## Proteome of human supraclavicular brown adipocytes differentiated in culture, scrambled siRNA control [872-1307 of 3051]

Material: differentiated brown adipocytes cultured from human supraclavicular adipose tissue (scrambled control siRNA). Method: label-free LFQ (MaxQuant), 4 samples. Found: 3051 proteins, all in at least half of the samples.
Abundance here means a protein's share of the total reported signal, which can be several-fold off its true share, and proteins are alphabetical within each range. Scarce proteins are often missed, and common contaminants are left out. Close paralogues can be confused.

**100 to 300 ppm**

| gene | accession | protein |
| --- | --- | --- |
| AASS | Q9UDR5 | Alpha-aminoadipic semialdehyde synthase, mitochondrial |
| ABHD10 | Q9NUJ1 | Palmitoyl-protein thioesterase ABHD10, mitochondrial |
| ACAA1 | P09110 | 3-ketoacyl-CoA thiolase, peroxisomal |
| ACACA | Q13085 | Acetyl-CoA carboxylase 1 |
| ACAD9 | Q9H845 | Complex I assembly factor ACAD9, mitochondrial |
| ACE | P12821 | Angiotensin-converting enzyme |
| ACOT9 | Q9Y305 | Acyl-coenzyme A thioesterase 9, mitochondrial |
| ACSL4 | O60488 | Long-chain-fatty-acid--CoA ligase 4 |
| ADAMTS1 | Q9UHI8 | A disintegrin and metalloproteinase with thrombospondin motifs 1 |
| ADIPOQ | Q15848 | Adiponectin |
| AFG3L2 | Q9Y4W6 | Mitochondrial inner membrane m-AAA protease component AFG3L2 |
| ALDH18A1 | P54886 | Delta-1-pyrroline-5-carboxylate synthase |
| ALDH3A2 | P51648 | Aldehyde dehydrogenase family 3 member A2 |
| AP2A2 | O94973 | AP-2 complex subunit alpha-2 |
| APOD | P05090 | Apolipoprotein D |
| ATP6V0D1 | P61421 | V-type proton ATPase subunit d 1 |
| B2M | P61769 | Beta-2-microglobulin |
| BDH2 | Q9BUT1 | Dehydrogenase/reductase SDR family member 6 |
| BTF3L4 | Q96K17 | Transcription factor BTF3 homolog 4 |
| CD109 | Q6YHK3 | CD109 antigen |
| CD81 | P60033 | CD81 antigen |
| CFL2 | Q9Y281 | Cofilin-2 |
| CIRBP | Q14011 | Cold-inducible RNA-binding protein |
| CLTB | P09497 | Clathrin light chain B |
| CMBL | Q96DG6 | Carboxymethylenebutenolidase homolog |
| COL3A1 | P02461 | Collagen alpha-1(III) chain |
| COX7A2 | P14406 | Cytochrome c oxidase subunit 7A2, mitochondrial |
| CPPED1 | Q9BRF8 | Serine/threonine-protein phosphatase CPPED1 |
| CPT2 | P23786 | Carnitine O-palmitoyltransferase 2, mitochondrial |
| CRAT | P43155 | Carnitine O-acetyltransferase |
| CRK | P46108 | Adapter molecule crk |
| CRYZ | Q08257 | Quinone oxidoreductase |
| CTSC | P53634 | Dipeptidyl peptidase 1 |
| CUTA | O60888 | Protein CutA |
| CYB5B | O43169 | Cytochrome b5 type B |
| CYC1 | P08574 | Cytochrome c1, heme protein, mitochondrial |
| CZIB | Q9NWV4 | CXXC motif containing zinc binding protein |
| DBNL | Q9UJU6 | Drebrin-like protein |
| DNM2 | P50570 | Dynamin-2 |
| DPP3 | Q9NY33 | Dipeptidyl peptidase 3 |
| DYNC1LI2 | O43237 | Cytoplasmic dynein 1 light intermediate chain 2 |
| ECI2 | O75521 | Enoyl-CoA delta isomerase 2 |
| EIF1 | P41567 | Eukaryotic translation initiation factor 1 |
| EIF3C/EIF3CL | Q99613 | Eukaryotic translation initiation factor 3 subunit C |
| EIF3G | O75821 | Eukaryotic translation initiation factor 3 subunit G |
| EIF3I | Q13347 | Eukaryotic translation initiation factor 3 subunit I |
| EIF3M | Q7L2H7 | Eukaryotic translation initiation factor 3 subunit M |
| ERAP1 | Q9NZ08 | Endoplasmic reticulum aminopeptidase 1 |
| ETHE1 | O95571 | Persulfide dioxygenase ETHE1, mitochondrial |
| FABP3 | P05413 | Fatty acid-binding protein, heart |
| FAM114A1 | Q8IWE2 | Protein NOXP20 |
| FIS1 | Q9Y3D6 | Mitochondrial fission 1 protein |
| FKBP2 | P26885 | Peptidyl-prolyl cis-trans isomerase FKBP2 |
| FLOT2 | Q14254 | Flotillin-2 |
| G3BP1 | Q13283 | Ras GTPase-activating protein-binding protein 1 |
| GART | P22102 | Trifunctional purine biosynthetic protein adenosine-3 |
| GDI1 | P31150 | Rab GDP dissociation inhibitor alpha |
| GFPT1 | Q06210 | Glutamine--fructose-6-phosphate aminotransferase [isomerizing] 1 |
| GGT5 | P36269 | Glutathione hydrolase 5 proenzyme |
| GLIPR2 | Q9H4G4 | Golgi-associated plant pathogenesis-related protein 1 |
| GNAQ | P50148 | Guanine nucleotide-binding protein G(q) subunit alpha |
| GSTK1 | Q9Y2Q3 | Glutathione S-transferase kappa 1 |
| GSTT1 | P30711 | Glutathione S-transferase theta-1 |
| H1-0 | P07305 | Histone H1.0 |
| HINT1 | P49773 | Adenosine 5'-monophosphoramidase HINT1 |
| HMGCL | P35914 | Hydroxymethylglutaryl-CoA lyase, mitochondrial |
| HMGN2 | P05204 | Non-histone chromosomal protein HMG-17 |
| HNRNPH3 | P31942 | Heterogeneous nuclear ribonucleoprotein H3 |
| HSD11B1 | P28845 | 11-beta-hydroxysteroid dehydrogenase 1 |
| IKBIP | Q70UQ0 | Inhibitor of nuclear factor kappa-B kinase-interacting protein |
| ITGA7 | Q13683 | Integrin alpha-7 |
| KLC1 | Q07866 | Kinesin light chain 1 |
| KPNA4 | O00629 | Importin subunit alpha-3 |
| LAMB1 | P07942 | Laminin subunit beta-1 |
| LAMTOR1 | Q6IAA8 | Ragulator complex protein LAMTOR1 |
| LGALS3BP | Q08380 | Galectin-3-binding protein |
| MARCKSL1 | P49006 | MARCKS-related protein |
| MOGS | Q13724 | Mannosyl-oligosaccharide glucosidase |
| MPST | P25325 | 3-mercaptopyruvate sulfurtransferase |
| MTAP | Q13126 | S-methyl-5'-thioadenosine phosphorylase |
| MTDH | Q86UE4 | Protein LYRIC |
| MTPN | P58546 | Myotrophin |
| MYO1B | O43795 | Unconventional myosin-Ib |
| MYO1D | O94832 | Unconventional myosin-Id |
| NACA | Q13765 | Nascent polypeptide-associated complex subunit alpha |
| NAGLU | P54802 | Alpha-N-acetylglucosaminidase |
| NAPA | P54920 | Alpha-soluble NSF attachment protein |
| NDRG1 | Q92597 | Protein NDRG1 |
| NDUFA2 | O43678 | NADH dehydrogenase [ubiquinone] 1 alpha subcomplex subunit 2 |
| NDUFA5 | Q16718 | NADH dehydrogenase [ubiquinone] 1 alpha subcomplex subunit 5 |
| NDUFB10 | O96000 | NADH dehydrogenase [ubiquinone] 1 beta subcomplex subunit 10 |
| NUCKS1 | Q9H1E3 | Nuclear ubiquitous casein and cyclin-dependent kinase substrate 1 |
| OTUB1 | Q96FW1 | Ubiquitin thioesterase OTUB1 |
| PAFAH1B1 | P43034 | Platelet-activating factor acetylhydrolase IB subunit beta |
| PAICS | P22234 | Bifunctional phosphoribosylaminoimidazole carboxylase/phosphoribosylaminoimidazole succinocarboxamide synthetase |
| PARVA | Q9NVD7 | Alpha-parvin |
| PCCB | P05166 | Propionyl-CoA carboxylase beta chain, mitochondrial |
| PCYT2 | Q99447 | Ethanolamine-phosphate cytidylyltransferase |
| PDCD4 | Q53EL6 | Programmed cell death protein 4 |
| PDCD6 | O75340 | Programmed cell death protein 6 |
| PDLIM5 | Q96HC4 | PDZ and LIM domain protein 5 |
| PEPD | P12955 | Xaa-Pro dipeptidase |
| PFKP | Q01813 | ATP-dependent 6-phosphofructokinase, platelet type |
| PFN2 | P35080 | Profilin-2 |
| PGM3 | O95394 | Phosphoacetylglucosamine mutase |
| PLOD1 | Q02809 | Procollagen-lysine,2-oxoglutarate 5-dioxygenase 1 |
| PPP1R12A | O14974 | Protein phosphatase 1 regulatory subunit 12A |
| PPP1R7 | Q15435 | Protein phosphatase 1 regulatory subunit 7 |
| PPP2R2A | P63151 | Serine/threonine-protein phosphatase 2A 55 kDa regulatory subunit B alpha isoform |
| PRKAR2B | P31323 | cAMP-dependent protein kinase type II-beta regulatory subunit |
| PSMB3 | P49720 | Proteasome subunit beta type-3 |
| PSMC5 | P62195 | 26S proteasome regulatory subunit 8 |
| PSMD6 | Q15008 | 26S proteasome non-ATPase regulatory subunit 6 |
| PSMD8 | P48556 | 26S proteasome non-ATPase regulatory subunit 8 |
| QARS1 | P47897 | Glutamine--tRNA ligase |
| RAB6A/RAB6B | P20340 | Ras-related protein Rab-6A |
| RANBP1 | P43487 | Ran-specific GTPase-activating protein |
| RBMX/RBMXL1 | P38159 | RNA-binding motif protein, X chromosome |
| RCN2 | Q14257 | Reticulocalbin-2 |
| RMDN3 | Q96TC7 | Regulator of microtubule dynamics protein 3 |
| RPL10 | F8W7C6 | Ribosomal protein L10 |
| RPL24 | P83731 | Large ribosomal subunit protein eL24 |
| RPL27 | P61353 | Large ribosomal subunit protein eL27 |
| RPL28 | P46779 | Large ribosomal subunit protein eL28 |
| RPL30 | P62888 | Large ribosomal subunit protein eL30 |
| RPS24 | P62847 | Small ribosomal subunit protein eS24 |
| RPS27L/RPS27 | Q71UM5 | Ribosomal protein eS27-like |
| RRAS2 | P62070 | Ras-related protein R-Ras2 |
| SAMM50 | Q9Y512 | Sorting and assembly machinery component 50 homolog |
| SBDS | Q9Y3A5 | Ribosome maturation protein SBDS |
| SCFD1 | Q8WVM8 | Sec1 family domain-containing protein 1 |
| SDCBP | O00560 | Syntenin-1 |
| SEC13 | P55735 | Protein SEC13 homolog |
| SEC61A1/SEC61A2 | P61619 | Protein transport protein Sec61 subunit alpha isoform 1 |
| SF3B1 | O75533 | Splicing factor 3B subunit 1 |
| SFXN1 | Q9H9B4 | Sideroflexin-1 |
| SH3GLB1 | Q9Y371 | Endophilin-B1 |
| SKP1 | P63208 | S-phase kinase-associated protein 1 |
| SLC1A5 | Q15758 | Neutral amino acid transporter B(0) |
| SLC25A10 | Q9UBX3 | Mitochondrial dicarboxylate carrier |
| SNTB2 | Q13425 | Beta-2-syntrophin |
| SNX2 | O60749 | Sorting nexin-2 |
| SRP68 | Q9UHB9 | Signal recognition particle subunit SRP68 |
| SRSF2/SRSF8 | Q01130 | Serine/arginine-rich splicing factor 2 |
| ST13P4/ST13/ST13P5 | Q8IZP2 | Putative protein FAM10A4 |
| STRAP | Q9Y3F4 | Serine-threonine kinase receptor-associated protein |
| STX7 | O15400 | Syntaxin-7 |
| SURF4 | O15260 | Surfeit locus protein 4 |
| SYNE3 | Q6ZMZ3 | Nesprin-3 |
| TAF15 | Q92804 | TATA-binding protein-associated factor 2N |
| TFRC | P02786 | Transferrin receptor protein 1 |
| TMX1 | Q9H3N1 | Thioredoxin-related transmembrane protein 1 |
| TMX3 | Q96JJ7 | Protein disulfide-isomerase TMX3 |
| TPR | P12270 | Nucleoprotein TPR |
| TRAP1 | Q12931 | Heat shock protein 75 kDa, mitochondrial |
| TTLL12 | Q14166 | Tubulin--tyrosine ligase-like protein 12 |
| U2AF2 | P26368 | Splicing factor U2AF 65 kDa subunit |
| UAP1 | Q16222 | UDP-N-acetylhexosamine pyrophosphorylase |
| UBE2K | P61086 | Ubiquitin-conjugating enzyme E2 K |
| UPF1 | Q92900 | Regulator of nonsense transcripts 1 |
| USP14 | P54578 | Ubiquitin carboxyl-terminal hydrolase 14 |
| VPS26A | O75436 | Vacuolar protein sorting-associated protein 26A |
| VPS29 | Q9UBQ0 | Vacuolar protein sorting-associated protein 29 |
| VPS4B | O75351 | Vacuolar protein sorting-associated protein 4B |
| XPNPEP1 | Q9NQW7 | Xaa-Pro aminopeptidase 1 |
| YWHAH | Q04917 | 14-3-3 protein eta |

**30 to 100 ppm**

| gene name | accession | description |
| --- | --- | --- |
| ABCA8 | O94911 | ABC-type organic anion transporter ABCA8 |
| ABCE1 | P61221 | ATP-binding cassette sub-family E member 1 |
| ABCF1 | Q8NE71 | ATP-binding cassette sub-family F member 1 |
| ACADSB | P45954 | Short/branched chain specific acyl-CoA dehydrogenase, mitochondrial |
| ACOT13 | Q9NPJ3 | Acyl-coenzyme A thioesterase 13 |
| ACOX1 | Q15067 | Peroxisomal acyl-coenzyme A oxidase 1 |
| ADSL | P30566 | Adenylosuccinate lyase |
| AGK | Q53H12 | Acylglycerol kinase, mitochondrial |
| AHSA1 | O95433 | Activator of 90 kDa heat shock protein ATPase homolog 1 |
| AIDA | Q96BJ3 | Axin interactor, dorsalization-associated protein |
| AIMP2 | Q13155 | Aminoacyl tRNA synthase complex-interacting multifunctional protein 2 |
| ALCAM | Q13740 | CD166 antigen |
| ALPL | P05186 | Alkaline phosphatase, tissue-nonspecific isozyme |
| ANKFY1 | Q9P2R3 | Rabankyrin-5 |
| ANO6 | Q4KMQ2 | Anoctamin-6 |
| ANP32B | Q92688 | Acidic leucine-rich nuclear phosphoprotein 32 family member B |
| AP1B1 | Q10567 | AP-1 complex subunit beta-1 |
| AP3B1 | O00203 | AP-3 complex subunit beta-1 |
| AP3D1 | O14617 | AP-3 complex subunit delta-1 |
| ARPC1B | O15143 | Actin-related protein 2/3 complex subunit 1B |
| ATAD3A/ATAD3B | Q9NVI7 | ATPase family AAA domain-containing protein 3A |
| ATP5ME | P56385 | ATP synthase F(0) complex subunit e, mitochondrial |
| ATP5MK | Q96IX5 | ATP synthase F(0) complex subunit k, mitochondrial |
| ATP6V1E1 | P36543 | V-type proton ATPase subunit E 1 |
| BCAT2 | O15382 | Branched-chain-amino-acid aminotransferase, mitochondrial |
| BCL2L13 | Q9BXK5 | Bcl-2-like protein 13 |
| BZW1 | Q7L1Q6 | eIF5-mimic protein 2 |
| CACNA2D1 | P54289 | Voltage-dependent calcium channel subunit alpha-2/delta-1 |
| CAD | P27708 | Multifunctional protein CAD |
| CARHSP1 | Q9Y2V2 | Calcium-regulated heat-stable protein 1 |
| CCAR2 | Q8N163 | Cell cycle and apoptosis regulator protein 2 |
| CCDC47 | Q96A33 | PAT complex subunit CCDC47 |
| CDC37 | Q16543 | Hsp90 co-chaperone Cdc37 |
| CNN2 | Q99439 | Calponin-2 |
| CNPY2 | Q9Y2B0 | Protein canopy homolog 2 |
| COLGALT1 | Q8NBJ5 | Procollagen galactosyltransferase 1 |
| COPS2 | P61201 | COP9 signalosome complex subunit 2 |
| COPS4 | Q9BT78 | COP9 signalosome complex subunit 4 |
| COX7C | P15954 | Cytochrome c oxidase subunit 7C, mitochondrial |
| CPM | P14384 | Carboxypeptidase M |
| CPOX | P36551 | Oxygen-dependent coproporphyrinogen-III oxidase, mitochondrial |
| CPQ | Q9Y646 | Carboxypeptidase Q |
| CRTAP | O75718 | Cartilage-associated protein |
| CSDE1 | O75534 | Cold shock domain-containing protein E1 |
| CSPG4 | Q6UVK1 | Chondroitin sulfate proteoglycan 4 |
| CTNND1 | O60716 | Catenin delta-1 |
| CTSA | P10619 | Lysosomal protective protein |
| CTSK | P43235 | Cathepsin K |
| CYFIP1 | Q7L576 | Cytoplasmic FMR1-interacting protein 1 |
| CYP1B1 | Q16678 | Cytochrome P450 1B1 |
| DAD1 | P61803 | Dolichyl-diphosphooligosaccharide--protein glycosyltransferase subunit DAD1 |
| DCXR | Q7Z4W1 | L-xylulose reductase |
| DDAH1 | O94760 | N(G),N(G)-dimethylarginine dimethylaminohydrolase 1 |
| DDX5 | P17844 | Probable ATP-dependent RNA helicase DDX5 |
| DENR | O43583 | Density-regulated protein |
| DHCR24 | Q15392 | Delta(24)-sterol reductase |
| DHRS7 | Q9Y394 | Dehydrogenase/reductase SDR family member 7 |
| DHX15 | O43143 | ATP-dependent RNA helicase DHX15 |
| DNAJA1 | P31689 | DnaJ homolog subfamily A member 1 |
| DNAJA2 | O60884 | DnaJ homolog subfamily A member 2 |
| DNAJB12 | Q9NXW2 | DnaJ homolog subfamily B member 12 |
| DNPEP | Q9ULA0 | Aspartyl aminopeptidase |
| DYNLL2/DYNLL1 | Q96FJ2 | Dynein light chain 2, cytoplasmic |
| DYNLRB1 | Q9NP97 | Dynein light chain roadblock-type 1 |
| ECPAS | Q5VYK3 | Proteasome adapter and scaffold protein ECM29 |
| EIF3D | O15371 | Eukaryotic translation initiation factor 3 subunit D |
| EIF3E | P60228 | Eukaryotic translation initiation factor 3 subunit E |
| EIF4B | P23588 | Eukaryotic translation initiation factor 4B |
| EIF4G2 | P78344 | Eukaryotic translation initiation factor 4 gamma 2 |
| EIF5 | P55010 | Eukaryotic translation initiation factor 5 |
| ELOC | Q15369 | Elongin-C |
| ENO2 | P09104 | Gamma-enolase |
| EPS15 | P42566 | Epidermal growth factor receptor substrate 15 |
| EPS15L1 | Q9UBC2 | Epidermal growth factor receptor substrate 15-like 1 |
| ERH | P84090 | Enhancer of rudimentary homolog |
| ETF1 | P62495 | Eukaryotic peptide chain release factor subunit 1 |
| FAHD1 | Q6P587 | Oxaloacetate tautomerase FAHD1, mitochondrial |
| FAHD2A/FAHD2B | Q96GK7 | Oxaloacetate tautomerase FAHD2A, mitochondrial |
| FARSA | Q9Y285 | Phenylalanine--tRNA ligase alpha subunit |
| FBL | P22087 | rRNA 2'-O-methyltransferase fibrillarin |
| FLOT1 | O75955 | Flotillin-1 |
| FUBP1 | Q96AE4 | Far upstream element-binding protein 1 |
| GBP1 | P32455 | Guanylate-binding protein 1 |
| GFM1 | Q96RP9 | Elongation factor G, mitochondrial |
| GGH | Q92820 | Gamma-glutamyl hydrolase |
| GLRX3 | O76003 | Glutaredoxin-3 |
| GNA11 | P29992 | Guanine nucleotide-binding protein subunit alpha-11 |
| GNA13 | Q14344 | Guanine nucleotide-binding protein subunit alpha-13 |
| GNPDA1 | P46926 | Glucosamine-6-phosphate deaminase 1 |
| GPX8 | Q8TED1 | Probable glutathione peroxidase 8 |
| GSDME | O60443 | Gasdermin-E |
| GSS | P48637 | Glutathione synthetase |
| GUK1 | Q16774 | Guanylate kinase |
| GYS1 | P13807 | Glycogen [starch] synthase, muscle |
| H3-3A | P84243 | Histone H3.3 |
| H6PD | O95479 | GDH/6PGL endoplasmic bifunctional protein |
| HM13 | Q8TCT9 | Signal peptide peptidase |
| HMOX1 | P09601 | Heme oxygenase 1 |
| HMOX2 | P30519 | Heme oxygenase 2 |
| HNRNPAB | Q99729 | Heterogeneous nuclear ribonucleoprotein A/B |
| HNRNPDL | O14979 | Heterogeneous nuclear ribonucleoprotein D-like |
| HNRNPH2 | P55795 | Heterogeneous nuclear ribonucleoprotein H2 |
| HRAS | P01112 | GTPase HRas |
| HTRA3 | P83110 | Serine protease HTRA3 |
| HUWE1 | Q7Z6Z7 | E3 ubiquitin-protein ligase HUWE1 |
| IDI1 | Q13907 | Isopentenyl-diphosphate Delta-isomerase 1 |
| IDUA | P35475 | Alpha-L-iduronidase |
| IFIT5 | Q13325 | Interferon-induced protein with tetratricopeptide repeats 5 |
| IFITM3 | Q01628 | Interferon-induced transmembrane protein 3 |
| IGF2BP2 | Q9Y6M1 | Insulin-like growth factor 2 mRNA-binding protein 2 |
| IGF2R | P11717 | Cation-independent mannose-6-phosphate receptor |
| ILVBL | A1L0T0 | 2-hydroxyacyl-CoA lyase 2 |
| IPO7 | O95373 | Importin-7 |
| ISOC2 | Q96AB3 | Isochorismatase domain-containing protein 2 |
| ITGB5 | P18084 | Integrin beta-5 |
| ITSN1 | Q15811 | Intersectin-1 |
| KCTD12 | Q96CX2 | BTB/POZ domain-containing protein KCTD12 |
| KRT19 | P08727 | Keratin, type I cytoskeletal 19 |
| KYAT3 | Q6YP21 | Kynurenine--oxoglutarate transaminase 3 |
| LAMTOR5 | O43504 | Ragulator complex protein LAMTOR5 |
| LANCL1 | O43813 | Glutathione S-transferase LANCL1 |
| LIMA1 | Q9UHB6 | LIM domain and actin-binding protein 1 |
| LNPEP | Q9UIQ6 | Leucyl-cystinyl aminopeptidase |
| LRRC47 | Q8N1G4 | Leucine-rich repeat-containing protein 47 |
| MAN2B1 | O00754 | Lysosomal alpha-mannosidase |
| MANF | P55145 | Mesencephalic astrocyte-derived neurotrophic factor |
| MAP1S | Q66K74 | Microtubule-associated protein 1S |
| MAPRE1 | Q15691 | Microtubule-associated protein RP/EB family member 1 |
| MARS1 | P56192 | Methionine--tRNA ligase, cytoplasmic |
| MAVS | Q7Z434 | Mitochondrial antiviral-signaling protein |
| MCAM | P43121 | Cell surface glycoprotein MUC18 |
| MCCC1 | Q96RQ3 | Methylcrotonoyl-CoA carboxylase subunit alpha, mitochondrial |
| MCCC2 | Q9HCC0 | Methylcrotonoyl-CoA carboxylase beta chain, mitochondrial |
| MCU | Q8NE86 | Calcium uniporter protein, mitochondrial |
| ME2 | P23368 | NAD-dependent malic enzyme, mitochondrial |
| MESD | Q14696 | LRP chaperone MESD |
| MLEC | Q14165 | Malectin |
| MRC2 | Q9UBG0 | C-type mannose receptor 2 |
| MRPS22 | P82650 | Small ribosomal subunit protein mS22 |
| MRPS27 | Q92552 | Small ribosomal subunit protein mS27 |
| MTX2 | O75431 | Metaxin-2 |
| MYDGF | Q969H8 | Myeloid-derived growth factor |
| MYH16 | Q9H6N6 | Putative uncharacterized protein MYH16 |
| NAA15 | Q9BXJ9 | N-alpha-acetyltransferase 15, NatA auxiliary subunit |
| NAGK | Q9UJ70 | N-acetyl-D-glucosamine kinase |
| NANS | Q9NR45 | N-acetylneuraminate-9-phosphate synthase |
| NAXE | Q8NCW5 | NAD(P)H-hydrate epimerase |
| NCKAP1 | Q9Y2A7 | Nck-associated protein 1 |
| NDUFA13 | Q9P0J0 | NADH dehydrogenase [ubiquinone] 1 alpha subcomplex subunit 13 |
| NDUFAB1 | O14561 | Acyl carrier protein, mitochondrial |
| NDUFB9 | Q9Y6M9 | NADH dehydrogenase [ubiquinone] 1 beta subcomplex subunit 9 |
| NDUFS2 | O75306 | NADH dehydrogenase [ubiquinone] iron-sulfur protein 2, mitochondrial |
| NDUFV1 | P49821 | NADH dehydrogenase [ubiquinone] flavoprotein 1, mitochondrial |
| NEK9 | Q8TD19 | Serine/threonine-protein kinase Nek9 |
| NIBAN1 | Q9BZQ8 | Protein Niban 1 |
| NIPSNAP1 | Q9BPW8 | Protein NipSnap homolog 1 |
| NOP56 | O00567 | Nucleolar protein 56 |
| NOP58 | Q9Y2X3 | Nucleolar protein 58 |
| NPLOC4 | Q8TAT6 | Nuclear protein localization protein 4 homolog |
| NSFL1C | Q9UNZ2 | NSFL1 cofactor p47 |
| NUMA1 | Q14980 | Nuclear mitotic apparatus protein 1 |
| NUP93 | Q8N1F7 | Nuclear pore complex protein Nup93 |
| OXSR1 | O95747 | Serine/threonine-protein kinase OSR1 |
| PAK2 | Q13177 | Serine/threonine-protein kinase PAK 2 |
| PALM | O75781 | Paralemmin-1 |
| PALM2AKAP2 | Q9Y2D5 | PALM2-AKAP2 fusion protein |
| PCCA | P05165 | Propionyl-CoA carboxylase alpha chain, mitochondrial |
| PCYT1A | P49585 | Choline-phosphate cytidylyltransferase A |
| PDAP1 | Q13442 | 28 kDa heat- and acid-stable phosphoprotein |
| PDHX | O00330 | Pyruvate dehydrogenase protein X component, mitochondrial |
| PDIA5 | Q14554 | Protein disulfide-isomerase A5 |
| PFKM | P08237 | ATP-dependent 6-phosphofructokinase, muscle type |
| PGM2 | Q96G03 | Phosphopentomutase |
| PHLDB1 | Q86UU1 | Pleckstrin homology-like domain family B member 1 |
| PICALM | Q13492 | Phosphatidylinositol-binding clathrin assembly protein |
| PMPCB | O75439 | Mitochondrial-processing peptidase subunit beta |
| POFUT1 | Q9H488 | GDP-fucose protein O-fucosyltransferase 1 |
| POGLUT3 | Q7Z4H8 | Protein O-glucosyltransferase 3 |
| PPP3CA/PPP3CB | Q08209 | Protein phosphatase 3 catalytic subunit alpha |
| PPP3R1 | P63098 | Calcineurin subunit B type 1 |
| PRKRA | O75569 | Interferon-inducible double-stranded RNA-dependent protein kinase activator A |
| PROCR | Q9UNN8 | Endothelial protein C receptor |
| PRPS1 | P60891 | Ribose-phosphate pyrophosphokinase 1 |
| PSMB4 | P28070 | Proteasome subunit beta type-4 |
| PSMB6 | P28072 | Proteasome subunit beta type-6 |
| PSMD12 | O00232 | 26S proteasome non-ATPase regulatory subunit 12 |
| PTGES2 | Q9H7Z7 | Prostaglandin E synthase 2 |
| PTGS1 | P23219 | Prostaglandin G/H synthase 1 |
| PTPN11 | Q06124 | Tyrosine-protein phosphatase non-receptor type 11 |
| PURA | Q00577 | Transcriptional activator protein Pur-alpha |
| PXN | P49023 | Paxillin |
| RAB13 | P51153 | Ras-related protein Rab-13 |
| RAB1B | Q9H0U4 | Ras-related protein Rab-1B |
| RAB9A | P51151 | Ras-related protein Rab-9A |
| RAD50 | Q92878 | DNA repair protein RAD50 |
| RAP2B | P61225 | Ras-related protein Rap-2b |
| RBBP4 | Q09028 | Histone-binding protein RBBP4 |
| RDX | P35241 | Radixin |
| RECQL | P46063 | ATP-dependent DNA helicase Q1 |
| REEP5 | Q00765 | Receptor expression-enhancing protein 5 |
| RMDN1 | Q96DB5 | Regulator of microtubule dynamics protein 1 |
| RO60 | P10155 | RNA-binding protein RO60 |
| ROCK2 | O75116 | Rho-associated protein kinase 2 |
| RPL29 | P47914 | Large ribosomal subunit protein eL29 |
| RPL35 | P42766 | Large ribosomal subunit protein uL29 |
| RPL35A | P18077 | Large ribosomal subunit protein eL33 |
| RPS15 | P62841 | Small ribosomal subunit protein uS19 |
| RPS15A | I3L246 | 40S ribosomal protein S15a |
| RPS21 | P63220 | Small ribosomal subunit protein eS21 |
| RTRAF | Q9Y224 | RNA transcription, translation and transport factor protein |
| SAR1B | Q9Y6B6 | Small COPII coat GTPase SAR1B |
| SEC11A | P67812 | Signal peptidase complex catalytic subunit SEC11A |
| SEC61B | P60468 | Protein transport protein Sec61 subunit beta |
| SERPINE1 | P05121 | Plasminogen activator inhibitor 1 |
| SF3B2 | Q13435 | Splicing factor 3B subunit 2 |
| SF3B3 | Q15393 | Splicing factor 3B subunit 3 |
| SH3D19 | Q5HYK7 | SH3 domain-containing protein 19 |
| SH3PXD2B | A1X283 | SH3 and PX domain-containing protein 2B |
| SHMT1 | P34896 | Serine hydroxymethyltransferase, cytosolic |
| SLC25A12 | O75746 | Electrogenic aspartate/glutamate antiporter SLC25A12, mitochondrial |
| SLC25A22 | Q9H936 | Mitochondrial glutamate carrier 1 |
| SLC25A4 | P12235 | ADP/ATP translocase 1 |
| SLC27A1 | Q6PCB7 | Long-chain fatty acid transport protein 1 |
| SLC3A2 | P08195 | Amino acid transporter heavy chain SLC3A2 |
| SLC44A1 | Q8WWI5 | Choline transporter-like protein 1 |
| SMC1A | Q14683 | Structural maintenance of chromosomes protein 1A |
| SMS | P52788 | Spermine synthase |
| SNRNP200 | O75643 | U5 small nuclear ribonucleoprotein 200 kDa helicase |
| SNX1 | Q13596 | Sorting nexin-1 |
| SNX18 | Q96RF0 | Sorting nexin-18 |
| SORBS3 | O60504 | Vinexin |
| SPAG9 | O60271 | C-Jun-amino-terminal kinase-interacting protein 4 |
| SRP14 | P37108 | Signal recognition particle 14 kDa protein |
| SRSF4 | Q08170 | Serine/arginine-rich splicing factor 4 |
| STAT3 | P40763 | Signal transducer and activator of transcription 3 |
| STT3A | P46977 | Dolichyl-diphosphooligosaccharide--protein glycosyltransferase subunit STT3A |
| SUB1 | P53999 | Activated RNA polymerase II transcriptional coactivator p15 |
| SVIL | O95425 | Supervillin |
| SYPL1 | Q16563 | Synaptophysin-like protein 1 |
| TARDBP | Q13148 | TAR DNA-binding protein 43 |
| TARS1 | P26639 | Threonine--tRNA ligase 1, cytoplasmic |
| TBCA | O75347 | Tubulin-specific chaperone A |
| TCEAL3/TCEAL6/TCEAL5 | Q969E4 | Transcription elongation factor A protein-like 3 |
| TECR | Q9NZ01 | Very-long-chain enoyl-CoA reductase |
| TGM2 | P21980 | Protein-glutamine gamma-glutamyltransferase 2 |
| THRAP3 | Q9Y2W1 | Thyroid hormone receptor-associated protein 3 |
| TICAM2/TMED7 | Q86XR7 | TIR domain-containing adapter molecule 2 |
| TIMM13 | Q9Y5L4 | Mitochondrial import inner membrane translocase subunit Tim13 |
| TIMM50 | Q3ZCQ8 | Mitochondrial import inner membrane translocase subunit TIM50 |
| TMX4 | Q9H1E5 | Thioredoxin-related transmembrane protein 4 |
| TNC | P24821 | Tenascin |
| TOM1 | O60784 | Target of Myb1 membrane trafficking protein |
| TP53I3 | Q53FA7 | Quinone oxidoreductase PIG3 |
| TPM1 | P09493 | Tropomyosin alpha-1 chain |
| TRIP10 | Q15642 | Cdc42-interacting protein 4 |
| TWF1 | Q12792 | Twinfilin-1 |
| TXNDC17 | Q9BRA2 | Thioredoxin domain-containing protein 17 |
| TYMP | P19971 | Thymidine phosphorylase |
| UBA2 | Q9UBT2 | SUMO-activating enzyme subunit 2 |
| UBE2D2/UBE2D3 | P62837 | Ubiquitin-conjugating enzyme E2 D2 |
| UBE2I | P63279 | SUMO-conjugating enzyme UBC9 |
| UBXN1 | Q04323 | UBX domain-containing protein 1 |
| UFL1 | O94874 | E3 UFM1-protein ligase 1 |
| UQCRQ | O14949 | Cytochrome b-c1 complex subunit 8 |
| VAPB | O95292 | Vesicle-associated membrane protein-associated protein B/C |
| VASN | Q6EMK4 | Vasorin |
| VBP1 | P61758 | Prefoldin subunit 3 |
| VCAN | P13611 | Versican core protein |
| WASHC5 | Q12768 | WASH complex subunit 5 |
| YBX3 | P16989 | Y-box-binding protein 3 |